Chlamydomonas reinhardtii CHLRE_01g052000v5 (CobW C-terminal domain-containing protein)

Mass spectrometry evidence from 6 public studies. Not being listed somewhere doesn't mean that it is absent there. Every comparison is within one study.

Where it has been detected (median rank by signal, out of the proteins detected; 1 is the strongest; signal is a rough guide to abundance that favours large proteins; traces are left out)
  cultured cells  no. 2100 of 5300 (5 studies, 1700 to 2800)

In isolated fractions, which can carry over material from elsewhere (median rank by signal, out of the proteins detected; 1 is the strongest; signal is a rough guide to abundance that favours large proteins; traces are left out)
  cilia  no. 290 of 1100 (1 study)

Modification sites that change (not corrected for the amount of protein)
  S266 phosphorylation (CHLRE_01g052000v5): Chlamydomonas reinhardtii cells; PetD ΔN vs wild type: 2x higher (n=4)